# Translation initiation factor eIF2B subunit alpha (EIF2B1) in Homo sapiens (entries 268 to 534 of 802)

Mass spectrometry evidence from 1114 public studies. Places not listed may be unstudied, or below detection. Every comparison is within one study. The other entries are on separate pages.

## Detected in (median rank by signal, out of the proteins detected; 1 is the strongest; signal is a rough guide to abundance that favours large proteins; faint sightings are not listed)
* glioblastoma stem cells — #1300 of 3400 (1 study)
* OE33 cells — #1500 of 4600 (2 studies, 780 to 2200)
* Calu-3 cells (Homo sapiens with Severe acute respiratory syndrome coronavirus 2) — #1900 of 7400 (4 studies, 1700 to 2300)
* MelJuSo cells — #1600 of 5000 (2 studies, 940 to 2200)
* Huh7 cells — #1900 of 7300 (10 studies, middle half 1600 to 2300)
* BxPC-3 cells — #1300 of 3300 (3 studies, 1300 to 1500)
* pericytes (Homo sapiens with Severe acute respiratory syndrome coronavirus 2) — #1800 of 6500 (1 study)
* SW48 cells — #1300 of 3400 (1 study)
* Caco-2 cells — #1600 of 4900 (6 studies, 860 to 1800)
* medulloblastoma tumor — #2000 of 8300 (1 study)
* urothelial tumor cells — #1400 of 3700 (1 study)
* tumor pericytes — #1700 of 5600 (1 study)
* substantia nigra — #1600 of 5000 (2 studies, 1400 to 1800)
* epidermis of skin equivalent — #1400 of 3700 (1 study)
* mesenchymal stem cells — #1800 of 6300 (3 studies, 1700 to 2100)
* gastric cancer cell lines — #2000 of 7500 (1 study)
* pancreatic stellate cells — #1500 of 4200 (1 study)
* melanoma — #1900 of 7300 (3 studies, 1100 to 3200)
* fibroblasts (Homo sapiens with human cytomegalovirus) — #1800 of 6600 (1 study)
* pancreas — #1500 of 4500 (5 studies, 1400 to 2700)
* MM.1S cells — #1800 of 6400 (6 studies, 1500 to 2200)
* induced neurons — #1900 of 6700 (4 studies, 1600 to 1900)
* Panc-1 cells — #1800 of 6600 (5 studies, 760 to 2500)
* U-87 MG cells — #2000 of 7400 (3 studies, 840 to 2400)
* dermal lymphatic endothelial cells — #1600 of 4600 (1 study)
* iPSC-derived midbrain dopaminergic neurons — #1900 of 6800 (2 studies, 1600 to 2200)
* LM3 cells — #1700 of 5300 (1 study)
* esophagus — #1800 of 5900 (2 studies, 1700 to 1800)
* articular chondrocytes — #2000 of 7200 (1 study)
* olfactory mucosa — #1300 of 3300 (1 study)
* TT cells — #2100 of 8100 (1 study)
* LNCaP-abl cells — #1000 of 1900 (1 study)
* liver sinusoidal endothelial cells — #1900 of 6800 (1 study)
* HT-29 cells — #2000 of 7500 (5 studies, 1500 to 4000)
* EGI-1 cells — #1800 of 5800 (1 study)
* valve interstitial cells — #2000 of 7600 (1 study)
* TEX cells — #1900 of 6800 (1 study)
* LX-2 cells — #2000 of 7300 (2 studies, 1900 to 2100)
* iPSC-derived astrocytes (Homo sapiens with JC polyomavirus) — #2000 of 7600 (1 study)
* iPSC-derived myoblasts — #1800 of 5700 (1 study)
* RT-112 cells — #1200 of 2600 (2 studies)
* white matter — #1900 of 6900 (1 study)
* Huh7 cells (Homo sapiens with SARS coronavirus) — #1900 of 6500 (1 study)
* OCI-AML5 cells — #1800 of 5900 (1 study)
* pancreatic stroma — #1700 of 5300 (1 study)
* memory T cells — #1700 of 5500 (1 study)
* stem cell-derived cerebral organoids — #1700 of 5600 (1 study)
* A1847 cells — #1600 of 4400 (1 study)
* urothelial tumoroids — #1400 of 3800 (1 study)
* MIA PaCa-2 cells — #1800 of 6100 (9 studies, middle half 1400 to 2300)
* Hep3B2.1-7 cells — #1900 of 6600 (1 study)
* PeTa cells — #1400 of 3700 (1 study)
* Mono-Mac-6 cells — #1800 of 6000 (1 study)
* LS1034 cells — #2100 of 7900 (1 study)
* luminal progenitor cells — #1800 of 5800 (1 study)
* NCI-H929 cells — #2200 of 8500 (1 study)
* peripheral blood leukemia cells — #1800 of 5600 (3 studies, 1800 to 2900)
* HCC1937 cells — #1500 of 4100 (1 study)
* JHOC-5 cells — #2000 of 6900 (2 studies, 1600 to 2300)
* NCH82 cells — #1200 of 2600 (1 study)
* P12-ICHIKAWA cells — #1400 of 3300 (1 study)
* bone marrow mesenchymal stromal cells — #1800 of 5800 (1 study)
* HEL cells — #1800 of 5500 (1 study)
* IGROV1 cells — #1700 of 5200 (1 study)
* cholangiocytes — #2100 of 7500 (1 study)
* HepG2 cells — #1900 of 6000 (20 studies, middle half 1600 to 2400)
* OPM-2 cells — #2200 of 8100 (1 study)
* QBI-293 cells — #2000 of 7000 (1 study)
* KMS-34 cells — #1600 of 4700 (1 study)
* SUP-T1 cells — #1300 of 2700 (2 studies, 1000 to 1500)
* MAST109 cells — #2300 of 8700 (1 study)
* BJ fibroblasts — #1200 of 2500 (1 study)
* midbrain organoids — #1600 of 4400 (2 studies, 1500 to 1700)
* SW480 cells — #2000 of 6700 (8 studies, middle half 1900 to 2300)
* KCNR cells — #2300 of 8700 (1 study)
* renal proximal tubular epithelial cells (Homo sapiens with BK polyomavirus) — #2100 of 7500 (1 study)
* NCI-H838 cells — #1400 of 3100 (1 study)
* sperm — #1600 of 4000 (7 studies, 1100 to 2100)
* LOUCY cells — #1500 of 3600 (1 study)
* JJN-3 cells — #2300 of 8400 (1 study)
* MCF10A cells — #1900 of 6000 (8 studies, middle half 1600 to 2000)
* OCI-AML3 cells — #1600 of 4300 (3 studies, 1500 to 1900)
* Caki-1 cells — #1400 of 3400 (1 study)
* HUVEC-CS cells — #1900 of 5900 (1 study)
* ACHN cells — #1400 of 3400 (1 study)
* hepatic stellate cells — #2000 of 6400 (1 study)
* KBM-7 cells — #2100 of 7500 (1 study)
* testis — #1900 of 5700 (1 study)
* pancreatic islets — #1700 of 4700 (3 studies, 1300 to 2100)
* peripheral blood leukocytes — #1600 of 4100 (1 study)
* SK-N-SH cells (Homo sapiens with West Nile virus) — #1400 of 3200 (1 study)
* ME-1 cells — #1900 of 5800 (1 study)
* SK-N-SH cells (Homo sapiens with Japanese encephalitis virus) — #1400 of 3200 (1 study)
* liver metastasis — #2100 of 7000 (1 study)
* skeletal muscle myotubes — #1500 of 3400 (2 studies, 870 to 2100)
* HFE cells — #1000 of 1700 (1 study)
* diffuse intrinsic pontine glioma cells — #1300 of 2600 (1 study)
* renal proximal tubular epithelial cells — #2200 of 7500 (1 study)
* DLD-1 cells — #1600 of 4200 (8 studies, middle half 1300 to 1800)
* SU-DIPGXIII cells — #1300 of 2600 (1 study)
* hepatocyte-like cells — #1400 of 3300 (1 study)
* HMEC-1 cells — #1500 of 3300 (1 study)
* cancer-associated fibroblasts — #2100 of 6700 (2 studies, 1600 to 2500)
* BJ-5ta cells — #2000 of 6400 (1 study)
* teratoma — #1500 of 3400 (1 study)
* ARPE-19 cells — #2000 of 6600 (2 studies, 1600 to 2500)
* U251 cells — #2100 of 6600 (2 studies, 2000 to 2100)
* low-grade serous ovarian carcinoma cell lines — #1900 of 5500 (1 study)
* breast — #1900 of 5900 (3 studies, 1300 to 3500)
* HaCaT cells — #1900 of 5800 (5 studies, 1300 to 2700)
* KARPAS-45 cells — #1500 of 3400 (1 study)
* EBC-1 cells — #2100 of 7100 (1 study)
* LNCaP cells — #2000 of 6100 (6 studies, 1700 to 2700)
* 2102Ep cells — #1400 of 3200 (1 study)
* GP2d cells — #2000 of 6200 (1 study)
* iPSC-derived cardiomyocytes — #2000 of 6000 (7 studies, 1300 to 3400)
* iPSC-derived cardiac cells — #2100 of 6800 (1 study)
* brain endothelial cells — #2400 of 8500 (1 study)
* CCRF-CEM cells — #1600 of 3600 (1 study)
* HaCaT cells (Homo sapiens with Human alphaherpesvirus 1) — #2000 of 5800 (1 study)
* monocyte-derived mature dendritic cells — #1600 of 3900 (1 study)
* VCaP cells — #2000 of 6300 (2 studies, 1900 to 2100)
* Huh1 cells — #2000 of 5900 (2 studies, 1600 to 2400)
* A549 cells (Homo sapiens with Severe acute respiratory syndrome coronavirus 2) — #1700 of 4500 (3 studies, 1600 to 2000)
* fibroblasts — #2000 of 5700 (6 studies, 1500 to 2500)
* ALL-SIL cells — #1500 of 3300 (1 study)
* RCC4 cells — #2100 of 6300 (1 study)
* brain organoids (Homo sapiens with Oropouche virus) — #1900 of 5200 (1 study)
* B cells — #1800 of 4900 (2 studies, 840 to 2800)
* endothelial cells — #1700 of 4300 (1 study)
* PEER cells — #1500 of 3400 (1 study)
* fibroblasts (Homo sapiens with Human betaherpesvirus 5) — #2200 of 6900 (1 study)
* patient-derived tumoroids — #2100 of 6600 (1 study)
* MCF7-TR cells — #1500 of 3100 (1 study)
* ERα-CALUX cells — #1800 of 4700 (1 study)
* Capan-2 cells — #1800 of 4900 (1 study)
* AML blasts — #2000 of 5800 (2 studies, 1600 to 2400)
* SK-OV-3 cells — #1800 of 4800 (3 studies, 1400 to 1800)
* peripheral blood mononuclear cells — #2000 of 5900 (5 studies, 1100 to 2200)
* OVCAR-3 cells — #2500 of 8700 (2 studies, 930 to 4000)
* Mast97 cells — #2500 of 8700 (1 study)
* HFF-1 cells — #1800 of 4700 (4 studies, 1500 to 2300)
* HPB-ALL cells — #1500 of 3200 (1 study)
* hepatocyte spheroids — #1600 of 3700 (1 study)
* umbilical cord blood — #1200 of 2200 (1 study)
* BT40 cells — #1800 of 4600 (1 study)
* monocytes (Homo sapiens with Zika virus) — #1400 of 2800 (1 study)
* liver endothelial cells — #2500 of 8400 (1 study)
* brain microvascular endothelial cells — #1900 of 4900 (5 studies, 1600 to 2500)
* carotid atherosclerotic plaque — #1800 of 4400 (1 study)
* A549 cells (Homo sapiens with Human adenovirus C serotype 5) — #2000 of 5600 (1 study)
* skin — #1600 of 3600 (8 studies, middle half 1400 to 1800)
* iPS cells — #2300 of 7100 (2 studies, 2000 to 2500)
* myoblasts (Homo sapiens with Zika virus) — #1600 of 3300 (1 study)
* aortic endothelial cells — #2100 of 6100 (2 studies, 1900 to 2400)
* HepAD38 cells — #1800 of 4400 (1 study)
* AML cells — #2100 of 5800 (4 studies, 1100 to 2700)
* Patu-T cells — #1400 of 2800 (1 study)
* PNT1A cells — #2000 of 5300 (1 study)
* naive T cells — #2000 of 5400 (1 study)
* WM-266-4 cells — #1400 of 2500 (1 study)
* MOLT-16 cells — #1600 of 3400 (1 study)
* synovial fibroblasts — #2100 of 6000 (1 study)
* AMO-1 cells — #2000 of 5300 (1 study)
* ovarian clear cell carcinoma cells — #2100 of 6100 (1 study)
* cardiac endothelial cells — #2500 of 8400 (1 study)
* LUHMES cells — #1900 of 4700 (2 studies, 1700 to 2000)
* SQ20B cells — #1600 of 3200 (1 study)
* MKN cells — #1300 of 2200 (1 study)
* Calu-3 cells — #2400 of 7400 (2 studies)
* 2-cell embryo — #2100 of 6100 (1 study)
* DU145 cells — #2200 of 6200 (2 studies, 2100 to 2300)
* SK-N-SH cells — #1600 of 3300 (1 study)
* low-density neutrophils — #1600 of 3200 (1 study)
* dermal microvascular endothelial cells — #2300 of 6700 (2 studies, 1500 to 3100)
* lung adenocarcinoma cells — #2300 of 7100 (2 studies, 1900 to 2700)
* myoblasts — #1600 of 3400 (1 study)
* KGN cells — #1800 of 4100 (3 studies, 1600 to 2000)
* HK-2 cells — #1900 of 4600 (2 studies, 1700 to 2100)
* C1R cells — #1300 of 2200 (1 study)
* macrophages — #1700 of 3600 (2 studies)
* NCI-H2030 cells — #2100 of 5600 (2 studies, 1800 to 2400)
* AGS cells — #2000 of 5300 (3 studies, 1100 to 2200)
* monocyte-derived macrophages — #2100 of 5700 (7 studies, 1200 to 4600)
* cancer cell lines — #2300 of 6900 (2 studies, 2200 to 2400)
* prostate cancer organoids — #2400 of 7100 (1 study)
* tear fluid — #1600 of 3200 (2 studies, 1400 to 1800)
* neural stem cell spheroids — #1500 of 2600 (1 study)
* iPSC-derived midbrain progenitor cells — #2300 of 6700 (1 study)
* lung endothelial cells — #2600 of 8500 (1 study)
* iPSC-derived endothelial cells — #2300 of 6700 (1 study)
* kidney tubular epithelial cells — #2700 of 9200 (1 study)
* SK-HEP-1 cells — #1700 of 3600 (1 study)
* monocyte-derived mature dendritic cells (Homo sapiens with Human alphaherpesvirus 1) — #1800 of 3900 (1 study)
* KURAMOCHI cells — #2000 of 5100 (1 study)
* ECRF24 cells — #1600 of 3300 (1 study)
* breast tumor — #2100 of 5400 (2 studies, 1900 to 2300)
* KYSE-270 cells — #2600 of 8300 (1 study)
* pleura — #2100 of 5500 (1 study)
* HPAC cells — #2300 of 6100 (1 study)
* acute myeloid leukemia cells — #1900 of 4300 (1 study)
* LP-1 cells — #2600 of 8100 (1 study)
* kidney endothelial cells — #2700 of 8500 (1 study)
* NT2-D1 cells — #2000 of 4800 (1 study)
* CD8+ T cells — #1600 of 2900 (1 study)
* Caco-2 cells (Homo sapiens with Severe acute respiratory syndrome coronavirus 2) — #2100 of 5100 (4 studies, 1500 to 2600)
* A431/CCKBR cells — #1700 of 3500 (1 study)
* foreskin fibroblasts — #2100 of 5100 (2 studies, 1700 to 2500)
* activated CD4+ T cells — #1700 of 3400 (1 study)
* thoracic aorta — #2400 of 6800 (1 study)
* H9 embryonic stem cells — #2000 of 4600 (1 study)
* neuroepithelial stem cells — #1700 of 3200 (1 study)
* ovarian tumor — #2500 of 7300 (3 studies, 1200 to 2500)
* blood outgrowth endothelial cells — #2700 of 8300 (1 study)
* blastocyst — #2200 of 5800 (1 study)
* SKM-1 cells — #2300 of 6000 (1 study)
* brain — #2100 of 5100 (3 studies, 1800 to 2800)
* iPSC-derived cardioids — #2000 of 4600 (1 study)
* trophectoderm stem cells — #1600 of 3000 (1 study)
* exocrine pancreas parenchyma — #1500 of 2500 (1 study)
* MUTZ-3 cells — #1900 of 4200 (1 study)
* NCI-H23 cells — #2200 of 5400 (2 studies, 1500 to 2900)
* vertebra — #2300 of 5700 (1 study)
* lung — #2300 of 5800 (5 studies, 370 to 3600)
* keratinocytes — #1900 of 4200 (5 studies, 1800 to 2600)
* SK-N-SH cells (Homo sapiens with Severe acute respiratory syndrome coronavirus 2) — #2000 of 4600 (1 study)
* LS174T cells — #2100 of 4700 (2 studies, 1800 to 2400)
* tumor interstitial fluid — #1400 of 2200 (1 study)
* synovial membrane — #2500 of 7000 (1 study)
* DKFZ-BT40 cells — #2300 of 5600 (1 study)
* THP-1 cells (Homo sapiens with Mycobacterium marinum) — #1700 of 3100 (1 study)
* 3D bone model — #1700 of 3300 (1 study)
* N/TERT keratinocytes — #2100 of 4700 (1 study)
* K029A cells — #2500 of 6600 (1 study)
* CD8+ CAR-T cells — #2400 of 6400 (1 study)
* femoral artery — #1800 of 3600 (1 study)
* SU.86.86 cells — #2700 of 7900 (1 study)
* Huh7 xenograft tumor (Homo sapiens with Mus musculus) — #2000 of 4400 (1 study)
* kidney — #2300 of 5400 (2 studies, 2200 to 2300)
* RKO cells — #2500 of 6500 (6 studies, 1800 to 3000)
* olfactory bulb — #1800 of 3300 (1 study)
* bone marrow plasma cells — #2200 of 4900 (2 studies, 1900 to 2400)
* C-28/I2 cells — #1900 of 3800 (1 study)
* UPMD2 cells — #1700 of 3200 (1 study)
* H441 cells — #2700 of 7700 (2 studies, 2700 to 2800)
* pelvis — #2300 of 5400 (1 study)
* LGG275 astrocytoma cells — #2300 of 5300 (1 study)
* HSB-2 cells — #1800 of 3300 (1 study)
* CD3+ T cells — #1700 of 3100 (1 study)
* mature monocyte-derived dendritic cells (Homo sapiens with human herpesvirus 1) — #1900 of 3800 (1 study)
* head and neck squamous cell carcinoma tumor — #3000 of 9200 (1 study)
* meibomian gland carcinoma cells — #1900 of 3800 (1 study)
* BT-20 cells — #2400 of 6000 (2 studies, 1600 to 3200)
* aortic smooth muscle cells — #2300 of 5300 (1 study)
* kidney tubulointerstitium — #2600 of 6800 (1 study)
* patient-derived glioblastoma cells — #2000 of 4100 (1 study)
* pluripotent stem cell-derived neurons — #2000 of 4100 (1 study)
* myocardium — #2400 of 6000 (1 study)
* pluripotent stem cells — #2400 of 5600 (1 study)
* CHLA-266 cells — #1700 of 2700 (1 study)
* visceral adipose tissue — #1500 of 2300 (1 study)
* HFF-1 cells (Homo sapiens with Human betaherpesvirus 5) — #2300 of 5100 (1 study)
* monocyte-derived dendritic cells — #1500 of 2100 (1 study)
* NCI-H660 cells — #3100 of 9500 (1 study)
* DKFZ-BT66 cells — #2400 of 5700 (1 study)
* cardiac fibroblasts — #1800 of 3200 (2 studies, 1600 to 2000)
* gingival fibroblasts (Homo sapiens with Human alphaherpesvirus 1) — #2300 of 5200 (1 study)